## LOC100795029 (allantoinase) in Glycine max

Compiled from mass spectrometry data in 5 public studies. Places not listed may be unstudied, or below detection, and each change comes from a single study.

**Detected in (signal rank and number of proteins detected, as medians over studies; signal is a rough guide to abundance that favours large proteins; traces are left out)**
  alternative protein food | #300 of 4300 (1 study)
  tofu | #260 of 1300 (1 study)
  miso (microbial community with Glycine max) | #320 of 1200 (1 study)
  root | #2000 of 5500 (1 study)
  leaf | #2500 of 7200 (1 study)
  radicle | #1800 of 3100 (1 study)